== CSNK1A1 – Casein kinase I isoform alpha, Bos taurus ==

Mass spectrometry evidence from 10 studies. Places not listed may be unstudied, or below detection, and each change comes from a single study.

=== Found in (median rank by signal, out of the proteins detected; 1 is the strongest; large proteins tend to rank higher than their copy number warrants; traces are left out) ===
- sperm — no. 530 of 1700 (3 studies, 490 to 640)
- rumen epithelium — no. 900 of 3000 (1 study)
- granulosa cells — no. 1500 of 4100 (1 study)
- blastocyst — no. 1200 of 2300 (1 study)
- MDBK cells (Bos taurus with Caprine alphaherpesvirus 1) — no. 1600 of 3100 (1 study)
- MDBK cells — no. 1600 of 3100 (1 study)
- anterior pituitary — no. 2500 of 3800 (1 study)
- myoblasts — no. 3200 of 4800 (1 study)
- kidney — no. 3400 of 5200 (1 study)